## ylbP (Uncharacterized N-acetyltransferase YlbP) in Bacillus subtilis

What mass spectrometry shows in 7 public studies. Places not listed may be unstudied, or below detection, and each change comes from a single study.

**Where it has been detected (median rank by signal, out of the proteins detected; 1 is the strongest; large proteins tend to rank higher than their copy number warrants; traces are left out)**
  cultured cells: no. 820 of 1700 (4 studies, 330 to 1000)
  spores and germinating cells: no. 870 of 1500 (1 study)
  pellicle biofilm: no. 1200 of 2500 (1 study)

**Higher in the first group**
  3% ethanol (60 min) vs untreated [Bacillus subtilis PY79 wild-type cells]: quantified only in WT ethanol (n=3)
  3% ethanol (60 min) vs untreated, in stressosome deletion strain [Bacillus subtilis PY79 cells with clean deletion of rsbRA-rsbS and all other stressosome components]: 81× (n=3)
  60 min at 54 °C vs before heat shock, wild type [Bacillus subtilis cultures grown in LB medium at 37 °C]: 3.7× (n=3)
  transition phase vs late exponential phase, wild type [Bacillus subtilis 168 cells grown in LB]: 2.2× (n=4)
  transition phase vs late exponential phase, ymcA deletion [Bacillus subtilis 168 cells grown in LB]: 5.9× (n=4)
  transition phase vs late exponential phase, (p)ppGpp0 mutant [Bacillus subtilis 168 cells grown in LB]: quantified only in ppGpp0 transition (n=4)

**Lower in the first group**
  ymcA deletion vs wild type, late exponential phase [Bacillus subtilis 168 cells grown in LB]: 2.2× (n=4)